## Folate species in human K562 cells after one day in low-folate medium

Human K562 erythroleukemia cells were moved from medium with 2,000 nM folic acid to medium with 100 nM folic acid for one day. They were compared with cells kept in 2,000 nM folic acid, and all cultures were harvested on the same day. Folates carry one-carbon units for purine, thymidylate and methionine synthesis. Before measurement, polyglutamate tails were stripped enzymatically, so each value covers all glutamate chain lengths of that folate form.

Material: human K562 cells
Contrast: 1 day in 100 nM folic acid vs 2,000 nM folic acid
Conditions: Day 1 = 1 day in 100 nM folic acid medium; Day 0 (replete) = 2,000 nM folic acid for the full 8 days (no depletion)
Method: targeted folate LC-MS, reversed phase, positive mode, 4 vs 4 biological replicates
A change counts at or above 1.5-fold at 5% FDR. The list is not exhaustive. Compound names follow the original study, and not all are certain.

Of 6 compounds compared, none was higher and 1 lower in “Day 1” than in “Day 0 (replete)”.

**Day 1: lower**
Folic acid; 7.1-fold, 4/4 agree

After one day, unreduced folic acid had clearly fallen, while the reduced folates had not yet shifted consistently. Folic acid is the form supplied in the medium, so part of this signal may come from medium left on the cells after a brief wash.